# fruI (phosphoenolpyruvate--protein phosphotransferase), Pseudomonas aeruginosa

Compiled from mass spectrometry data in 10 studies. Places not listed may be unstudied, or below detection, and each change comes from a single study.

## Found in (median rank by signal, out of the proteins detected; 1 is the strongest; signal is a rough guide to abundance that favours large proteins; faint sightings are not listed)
  cultured cells; #940 of 3500 (6 studies, 600 to 1900)
  cultured cells (Pseudomonas aeruginosa with Pseudomonas phage phiKZ); #1200 of 3000 (2 studies, 1000 to 1500)
  cultured cells (Pseudomonas aeruginosa with Pseudomonas phage WCHPA-P1); #1600 of 3400 (1 study)

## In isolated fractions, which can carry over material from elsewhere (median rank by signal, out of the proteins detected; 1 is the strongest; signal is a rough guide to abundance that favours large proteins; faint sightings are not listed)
  cultured cells, cell surface; #280 of 930 (1 study)

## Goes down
  10 µM D3 vs DMSO [Pseudomonas aeruginosa PAO1 cells]: 1.5× (n=4)

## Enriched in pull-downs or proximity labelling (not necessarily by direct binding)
  heme probe IW39 vs DMSO, cells grown in minimal medium [probe-labelled, biotin-enriched proteins from Pseudomonas aeruginosa PAO1 cells]: 2× (n=4)